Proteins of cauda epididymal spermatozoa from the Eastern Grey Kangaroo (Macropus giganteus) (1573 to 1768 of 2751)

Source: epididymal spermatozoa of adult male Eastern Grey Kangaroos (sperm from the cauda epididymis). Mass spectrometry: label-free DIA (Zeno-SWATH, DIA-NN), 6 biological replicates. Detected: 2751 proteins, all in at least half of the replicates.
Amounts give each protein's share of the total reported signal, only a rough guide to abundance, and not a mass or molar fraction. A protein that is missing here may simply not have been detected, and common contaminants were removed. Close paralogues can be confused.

| Gene | Name | Organism | Amount (ppm) | Found in |
| --- | --- | --- | --- | --- |
| SEC23B | Protein transport protein SEC23 | Vombatus ursinus | 63 | 6/6 |
| ATPAF2 | ATP synthase mitochondrial F1 complex assembly factor 2 | Vombatus ursinus | 63 | 6/6 |
| LYN | Tyrosine-protein kinase | Phascolarctos cinereus | 63 | 6/6 |
| LOC114052384 | medium-chain acyl-CoA ligase | Vombatus ursinus | 63 | 6/6 |
| UBXN6 | UBX domain-containing protein 6 | Vombatus ursinus | 63 | 6/6 |
| EIF3I | Eukaryotic translation initiation factor 3 subunit I | Phascolarctos cinereus | 63 | 6/6 |
| TIPRL | TIP41-like protein | Vombatus ursinus | 62 | 6/6 |
| PLS1 | Plastin-1 | Phascolarctos cinereus | 62 | 6/6 |
| GOT1 | Aspartate aminotransferase | Vombatus ursinus | 62 | 6/6 |
| BBOF1 | Basal body-orientation factor 1 | Phascolarctos cinereus | 62 | 5/6 |
| UBE4A | Ubiquitin conjugation factor E4 | Vombatus ursinus | 62 | 6/6 |
| AP1M2 | AP-1 complex subunit mu-2 | Phascolarctos cinereus | 62 | 6/6 |
| MTX2 | Metaxin-2 | Phascolarctos cinereus | 62 | 6/6 |
| DDX6 | Probable ATP-dependent RNA helicase DDX6 | Vombatus ursinus | 62 | 6/6 |
| PPP2R1B | Protein phosphatase 2 scaffold subunit Abeta | Vombatus ursinus | 62 | 6/6 |
| FAHD2A | Fumarylacetoacetate hydrolase domain containing 2A | Vombatus ursinus | 62 | 6/6 |
| VPS29 | Vacuolar protein sorting-associated protein 29 | Vombatus ursinus | 62 | 6/6 |
| NUDT9 | ADP-ribose pyrophosphatase, mitochondrial | Phascolarctos cinereus | 61 | 6/6 |
| ATP6V1G1 | V-type proton ATPase subunit G | Phascolarctos cinereus | 61 | 6/6 |
| AP2A2 | AP-2 complex subunit alpha | Phascolarctos cinereus | 61 | 6/6 |
| LOC110213517 | Glutathione S-transferase | Phascolarctos cinereus | 61 | 6/6 |
| TMLHE | Trimethyllysine dioxygenase, mitochondrial | Phascolarctos cinereus | 61 | 6/6 |
| SIRT3 | Sirtuin 3 | Vombatus ursinus | 61 | 6/6 |
| RAD50 | DNA repair protein RAD50 | Vombatus ursinus | 61 | 5/6 |
| AAMDC | Mth938 domain-containing protein | Vombatus ursinus | 61 | 6/6 |
| ADPGK | ADP dependent glucokinase | Vombatus ursinus | 61 | 6/6 |
| PARS2 | Probable proline--tRNA ligase, mitochondrial | Phascolarctos cinereus | 61 | 6/6 |
| TTC7A | Tetratricopeptide repeat protein 7A | Vombatus ursinus | 61 | 6/6 |
| CRABP1 | Cellular retinoic acid-binding protein 1 | Phascolarctos cinereus | 61 | 5/6 |
| A0A4X2M0J2 | Cx9C motif-containing protein 4 | Vombatus ursinus | 61 | 6/6 |
| ARPC1A | Actin-related protein 2/3 complex subunit | Vombatus ursinus | 61 | 6/6 |
| FGA | Fibrinogen alpha chain | Phascolarctos cinereus | 60 | 3/6 |
| UBE3A | Ubiquitin-protein ligase E3A | Vombatus ursinus | 60 | 6/6 |
| LOC114046270 | cysteine--tRNA ligase | Vombatus ursinus | 60 | 6/6 |
| CFB | Complement factor B | Vombatus ursinus | 60 | 6/6 |
| ESYT1 | Extended synaptotagmin-1 | Phascolarctos cinereus | 60 | 6/6 |
| PTBP3 | Polypyrimidine tract-binding protein 1 | Vombatus ursinus | 60 | 6/6 |
| CALU | Calumenin | Phascolarctos cinereus | 60 | 6/6 |
| ELP1 | Elongator complex protein 1 | Phascolarctos cinereus | 60 | 6/6 |
| TSNAXIP1 | Translin-associated factor X-interacting protein 1 isoform X1 | Phascolarctos cinereus | 60 | 6/6 |
| LOC110200408 | Myotubularin-related protein 9 | Phascolarctos cinereus | 60 | 5/6 |
| UBAC1 | Ubiquitin-associated domain-containing protein 1 | Vombatus ursinus | 60 | 6/6 |
| YOD1 | Ubiquitin thioesterase OTU | Vombatus ursinus | 59 | 6/6 |
| SPEF2 | Sperm flagellar protein 2 isoform X1 | Phascolarctos cinereus | 59 | 6/6 |
| LOC110205873 | Uridylate-specific endoribonuclease | Phascolarctos cinereus | 59 | 6/6 |
| PFDN5 | Prefoldin subunit 5 | Vombatus ursinus | 59 | 6/6 |
| PNP | Purine nucleoside phosphorylase | Phascolarctos cinereus | 59 | 6/6 |
| CLYBL | Citramalyl-CoA lyase, mitochondrial | Phascolarctos cinereus | 59 | 6/6 |
| SLC25A19 | Mitochondrial thiamine pyrophosphate carrier | Phascolarctos cinereus | 59 | 6/6 |
| PITHD1 | PITH domain-containing protein 1 | Phascolarctos cinereus | 59 | 6/6 |
| NUP210 | Nucleoporin 210 | Vombatus ursinus | 59 | 6/6 |
| MVP | Major vault protein | Phascolarctos cinereus | 59 | 6/6 |
| MYCBPAP | LOW QUALITY PROTEIN: MYCBP-associated protein | Phascolarctos cinereus | 59 | 6/6 |
| NDRG4 | Protein NDRG4 | Vombatus ursinus | 59 | 5/6 |
| LRRC34 | Leucine-rich repeat-containing protein 34 isoform X1 | Phascolarctos cinereus | 59 | 6/6 |
| PLS3 | Plastin-3 | Vombatus ursinus | 59 | 6/6 |
| RUVBL2 | RuvB-like helicase | Phascolarctos cinereus | 58 | 6/6 |
| LOC110193055 | Fibronectin type-III domain-containing protein 3A-like | Phascolarctos cinereus | 58 | 6/6 |
| CUNH1orf50 | Uncharacterized protein C1orf50 homolog | Phascolarctos cinereus | 58 | 6/6 |
| MMAB | Corrinoid adenosyltransferase MMAB | Vombatus ursinus | 58 | 6/6 |
| RAB32 | Ras-related protein Rab | Phascolarctos cinereus | 58 | 6/6 |
| AIMP1 | Aminoacyl tRNA synthase complex-interacting multifunctional protein 1 isoform X2 | Phascolarctos cinereus | 58 | 6/6 |
| PAFAH1B3 | Platelet-activating factor acetylhydrolase IB subunit alpha1 | Vombatus ursinus | 58 | 6/6 |
| SPATA17 | Spermatosis associated 17 | Vombatus ursinus | 58 | 5/6 |
| EPCAM | Epithelial cell adhesion molecule | Phascolarctos cinereus | 58 | 6/6 |
| CTDNEP1 | CTD nuclear envelope phosphatase 1 | Phascolarctos cinereus | 58 | 6/6 |
| ARMC3 | Armadillo repeat containing 3 | Vombatus ursinus | 58 | 6/6 |
| C4orf33 | Chromosome 4 open reading frame 33 | Vombatus ursinus | 58 | 6/6 |
| TNPO1 | Transportin-1 | Vombatus ursinus | 58 | 6/6 |
| DERL1 | Derlin | Vombatus ursinus | 57 | 6/6 |
| SSR4 | Translocon-associated protein subunit delta | Phascolarctos cinereus | 57 | 6/6 |
| MAN2B1 | Alpha-mannosidase | Vombatus ursinus | 57 | 6/6 |
| SLC16A1 | Monocarboxylate transporter 1 | Phascolarctos cinereus | 57 | 6/6 |
| WDR66 | Cilia- and flagella-associated protein 251 | Phascolarctos cinereus | 57 | 6/6 |
| RPL9 | Large ribosomal subunit protein uL6 | Phascolarctos cinereus | 57 | 6/6 |
| BRI3BP | BRI3 binding protein | Vombatus ursinus | 57 | 6/6 |
| SIRT2 | NAD-dependent protein deacetylase | Vombatus ursinus | 57 | 6/6 |
| PLEKHH2 | Pleckstrin homology domain-containing family H member 2 | Phascolarctos cinereus | 57 | 6/6 |
| PARL | Presenilin-associated rhomboid-like protein, mitochondrial | Phascolarctos cinereus | 57 | 6/6 |
| BZW1 | Basic leucine zipper and W2 domain-containing protein 1 isoform X2 | Phascolarctos cinereus | 57 | 6/6 |
| TENT5D | polynucleotide adenylyltransferase | Vombatus ursinus | 57 | 6/6 |
| STX8 | Syntaxin-8 | Vombatus ursinus | 57 | 5/6 |
| AFG1L | AFG1-like ATPase | Vombatus ursinus | 56 | 6/6 |
| GNPAT | Dihydroxyacetone phosphate acyltransferase | Vombatus ursinus | 56 | 6/6 |
| DNAJB2 | DnaJ heat shock protein family (Hsp40) member B2 | Vombatus ursinus | 56 | 6/6 |
| NDUFB11 | NADH dehydrogenase [ubiquinone] 1 beta subcomplex subunit 11, mitochondrial | Vombatus ursinus | 56 | 6/6 |
| NOMO2 | Nodal modulator 2 isoform X8 | Phascolarctos cinereus | 56 | 6/6 |
| VPS36 | Vacuolar protein-sorting-associated protein 36 | Vombatus ursinus | 56 | 5/6 |
| QARS1 | Glutamine--tRNA ligase | Vombatus ursinus | 56 | 6/6 |
| SPCS2 | Signal peptidase complex subunit 2 | Phascolarctos cinereus | 56 | 6/6 |
| PDE1A | Phosphodiesterase | Vombatus ursinus | 56 | 6/6 |
| ATIC | Bifunctional purine biosynthesis protein ATIC | Phascolarctos cinereus | 56 | 6/6 |
| FLOT1 | Flotillin | Vombatus ursinus | 56 | 6/6 |
| CERT1 | Ceramide transfer protein | Vombatus ursinus | 55 | 6/6 |
| PAAF1 | Proteasomal ATPase-associated factor 1 | Vombatus ursinus | 55 | 6/6 |
| ADRM1 | Proteasomal ubiquitin receptor ADRM1 | Vombatus ursinus | 55 | 6/6 |
| DNAH12 | Dynein axonemal heavy chain 12 | Phascolarctos cinereus | 55 | 6/6 |
| STYXL1 | Serine/threonine/tyrosine interacting like 1 | Vombatus ursinus | 55 | 6/6 |
| RNPEP | Aminopeptidase B | Phascolarctos cinereus | 55 | 6/6 |
| TARS | threonine--tRNA ligase | Phascolarctos cinereus | 55 | 5/6 |
| LOC114030066 | Acyl-coenzyme A thioesterase 1-like | Vombatus ursinus | 55 | 6/6 |
| MAT2B | Methionine adenosyltransferase 2 subunit beta | Vombatus ursinus | 55 | 6/6 |
| RCN3 | Reticulocalbin-3 | Phascolarctos cinereus | 55 | 5/6 |
| GFPT1 | Glutamine--fructose-6-phosphate aminotransferase [isomerizing] 1 | Vombatus ursinus | 55 | 6/6 |
| S100A14 | Protein S100-A14 | Phascolarctos cinereus | 55 | 6/6 |
| DRC3 | Dynein regulatory complex subunit 3 | Vombatus ursinus | 55 | 6/6 |
| TTC29 | Tetratricopeptide repeat protein 29 | Phascolarctos cinereus | 55 | 6/6 |
| RPS21 | 40S ribosomal protein S21 | Phascolarctos cinereus | 54 | 6/6 |
| EIF3L | Eukaryotic translation initiation factor 3 subunit L | Vombatus ursinus | 54 | 6/6 |
| HEBP2 | Heme-binding protein 2 | Vombatus ursinus | 54 | 6/6 |
| LOC110194163 | Hyaluronidase | Phascolarctos cinereus | 54 | 6/6 |
| GNA11 | Guanine nucleotide-binding protein subunit alpha | Vombatus ursinus | 54 | 6/6 |
| LOC114031413 | Peptide chain release factor 1-like, mitochondrial | Vombatus ursinus | 54 | 6/6 |
| TRIM28 | Transcription intermediary factor 1-beta | Phascolarctos cinereus | 54 | 6/6 |
| MCFD2 | Multiple coagulation factor deficiency 2, ER cargo receptor complex subunit | Vombatus ursinus | 54 | 6/6 |
| UBE2K | Ubiquitin-conjugating enzyme E2 K | Vombatus ursinus | 54 | 6/6 |
| TBCD | Tubulin-specific chaperone D | Phascolarctos cinereus | 54 | 6/6 |
| LOC110205510 | Probable inactive ribonuclease-like protein 12 | Phascolarctos cinereus | 54 | 5/6 |
| CPT2 | Carnitine O-palmitoyltransferase 2, mitochondrial | Phascolarctos cinereus | 54 | 5/6 |
| A0A4X2K7Y6 | Ig-like domain-containing protein | Vombatus ursinus | 54 | 6/6 |
| VPS25 | Vacuolar protein-sorting-associated protein 25 | Vombatus ursinus | 54 | 6/6 |
| NUCB1 | Nucleobindin-1 | Phascolarctos cinereus | 54 | 6/6 |
| MAT1A | S-adenosylmethionine synthase | Vombatus ursinus | 54 | 6/6 |
| WDR64 | WD repeat-containing protein 64 isoform X2 | Phascolarctos cinereus | 54 | 6/6 |
| RNF123 | E3 ubiquitin-protein ligase RNF123 | Vombatus ursinus | 53 | 6/6 |
| DNAJC5B | DnaJ homolog subfamily C member 5B | Phascolarctos cinereus | 53 | 6/6 |
| CPOX | Oxygen-dependent coproporphyrinogen-III oxidase, mitochondrial | Vombatus ursinus | 53 | 6/6 |
| RPL32 | 60S ribosomal protein L32 | Phascolarctos cinereus | 53 | 6/6 |
| MACROD1 | Mono-ADP ribosylhydrolase 1 | Vombatus ursinus | 53 | 6/6 |
| EIF2A | Eukaryotic translation initiation factor 2A | Phascolarctos cinereus | 53 | 5/6 |
| LOC114040584 | Transcription elongation factor, mitochondrial | Vombatus ursinus | 53 | 6/6 |
| HDHD3 | Haloacid dehalogenase-like hydrolase domain-containing protein 3 | Vombatus ursinus | 53 | 6/6 |
| A0A4X2K5U1 | Cyclic nucleotide-binding domain-containing protein | Vombatus ursinus | 53 | 6/6 |
| LCP1 | Plastin-2 | Phascolarctos cinereus | 53 | 6/6 |
| FUS | RNA-binding protein FUS | Vombatus ursinus | 53 | 6/6 |
| SRSF3 | Serine/arginine-rich splicing factor 3 | Vombatus ursinus | 53 | 6/6 |
| COG3 | Conserved oligomeric Golgi complex subunit 3 | Phascolarctos cinereus | 53 | 5/6 |
| PTPN9 | Tyrosine-protein phosphatase non-receptor type 9 | Phascolarctos cinereus | 53 | 6/6 |
| HSD17B4 | Peroxisomal multifunctional enzyme type 2 | Phascolarctos cinereus | 53 | 6/6 |
| MCAT | Malonyl-CoA-acyl carrier protein transacylase, mitochondrial | Vombatus ursinus | 53 | 6/6 |
| ACP1 | Low molecular weight phosphotyrosine protein phosphatase | Vombatus ursinus | 52 | 6/6 |
| CCDC96 | Coiled-coil domain-containing protein 96 | Phascolarctos cinereus | 52 | 6/6 |
| GPX1 | Glutathione peroxidase | Phascolarctos cinereus | 52 | 6/6 |
| VPS35 | Vacuolar protein sorting-associated protein 35 | Vombatus ursinus | 52 | 6/6 |
| GNAI2 | Guanine nucleotide-binding protein G(i) subunit alpha-2 | Vombatus ursinus | 52 | 6/6 |
| IST1 | IST1 homolog | Vombatus ursinus | 52 | 6/6 |
| DRC7 | Dynein regulatory complex subunit 7 | Vombatus ursinus | 52 | 6/6 |
| CHP1 | LOW QUALITY PROTEIN: calcineurin B homologous protein 1 | Phascolarctos cinereus | 52 | 6/6 |
| SUGT1 | SGT1 homolog, MIS12 kinetochore complex assembly cochaperone | Vombatus ursinus | 52 | 6/6 |
| PPP2R5A | Serine/threonine-protein phosphatase 2A 56 kDa regulatory subunit | Phascolarctos cinereus | 52 | 6/6 |
| COTL1 | Coactosin-like protein | Vombatus ursinus | 52 | 6/6 |
| ACO2 | Aconitate hydratase, mitochondrial | Phascolarctos cinereus | 52 | 6/6 |
| MATR3 | Matrin-3 | Vombatus ursinus | 51 | 6/6 |
| SRSF6 | Serine and arginine rich splicing factor 6 | Vombatus ursinus | 51 | 4/6 |
| EIF3M | Eukaryotic translation initiation factor 3 subunit M | Vombatus ursinus | 51 | 6/6 |
| GMPPB | Mannose-1-phosphate guanylyltransferase catalytic subunit beta | Phascolarctos cinereus | 51 | 6/6 |
| MAPRE1 | Microtubule-associated protein RP/EB family member 1 | Vombatus ursinus | 51 | 6/6 |
| CUL4B | Cullin-4B | Vombatus ursinus | 51 | 6/6 |
| ITM2B | Integral membrane protein 2 | Vombatus ursinus | 51 | 5/6 |
| AP2A1 | AP-2 complex subunit alpha | Vombatus ursinus | 51 | 6/6 |
| STOML2 | Stomatin-like protein 2, mitochondrial | Vombatus ursinus | 51 | 6/6 |
| DPP3 | Dipeptidyl peptidase 3 | Phascolarctos cinereus | 51 | 6/6 |
| ASAH1 | Acid ceramidase | Phascolarctos cinereus | 51 | 6/6 |
| QSOX1 | Sulfhydryl oxidase | Vombatus ursinus | 51 | 6/6 |
| DNM2 | Dynamin-2 | Phascolarctos cinereus | 51 | 6/6 |
| SPEF2 | Calponin-homology (CH) domain-containing protein | Vombatus ursinus | 51 | 6/6 |
| UBR4 | LOW QUALITY PROTEIN: E3 ubiquitin-protein ligase UBR4 | Phascolarctos cinereus | 51 | 6/6 |
| TCTE3 | Tctex1 domain-containing protein 3 isoform X1 | Phascolarctos cinereus | 50 | 6/6 |
| LOC110193599 | Cilia- and flagella-associated protein 157 | Phascolarctos cinereus | 50 | 6/6 |
| LRRC71 | Leucine rich repeat containing 71 | Vombatus ursinus | 50 | 6/6 |
| DPH7 | Diphthine methyltransferase | Phascolarctos cinereus | 50 | 6/6 |
| AARS | Alanine--tRNA ligase | Phascolarctos cinereus | 50 | 6/6 |
| COPS6 | COP9 signalosome complex subunit 6 | Vombatus ursinus | 50 | 6/6 |
| CRYL1 | L-gulonate 3-dehydrogenase | Phascolarctos cinereus | 50 | 5/6 |
| ARPC5L | Actin-related protein 2/3 complex subunit 5 | Phascolarctos cinereus | 50 | 5/6 |
| CFAP184 | CCDC113/CCDC96 coiled-coil domain-containing protein | Vombatus ursinus | 50 | 6/6 |
| TCTE1 | LOW QUALITY PROTEIN: T-complex-associated testis-expressed protein 1 | Phascolarctos cinereus | 50 | 6/6 |
| YARS1 | Tyrosine--tRNA ligase | Vombatus ursinus | 50 | 6/6 |
| HMGB3 | High mobility group protein B3 | Phascolarctos cinereus | 50 | 6/6 |
| A0A4X2JUV8 | Fibrous sheath-interacting protein 2 C-terminal domain-containing protein | Vombatus ursinus | 50 | 6/6 |
| DPM1 | Dolichol-phosphate mannosyltransferase subunit 1 | Vombatus ursinus | 50 | 6/6 |
| IQCA1L | IQ and AAA domain-containing protein 1-like isoform X1 | Phascolarctos cinereus | 50 | 6/6 |
| PPP4R1 | Serine/threonine-protein phosphatase 4 regulatory subunit 1 | Phascolarctos cinereus | 50 | 6/6 |
| UBTD2 | Ubiquitin domain-containing protein 2 | Phascolarctos cinereus | 50 | 6/6 |
| HPCAL1 | Hippocalcin-like protein 1 | Vombatus ursinus | 50 | 6/6 |
| ARL6IP1 | ADP-ribosylation factor-like protein 6-interacting protein 1 isoform X1 | Phascolarctos cinereus | 50 | 5/6 |
| STX3 | Syntaxin-3 | Phascolarctos cinereus | 50 | 6/6 |
| HMGCS1 | Hydroxymethylglutaryl-CoA synthase | Phascolarctos cinereus | 49 | 5/6 |
| LOC110209473 | Cilia- and flagella-associated protein 43 | Phascolarctos cinereus | 49 | 6/6 |
| PACSIN2 | Protein kinase C and casein kinase substrate in neurons 2 | Vombatus ursinus | 49 | 6/6 |
| KTN1 | Kinectin isoform X1 | Phascolarctos cinereus | 49 | 6/6 |
| TBCA | Tubulin-specific chaperone A | Phascolarctos cinereus | 49 | 6/6 |
| OXSR1 | Serine/threonine-protein kinase OSR1 | Phascolarctos cinereus | 49 | 6/6 |
| PTMA | Prothymosin alpha | Vombatus ursinus | 49 | 6/6 |
| LOC110204947 | Histone H1x | Phascolarctos cinereus | 49 | 6/6 |
| SPMAP1 | Sperm microtubule associated protein 1 | Vombatus ursinus | 49 | 6/6 |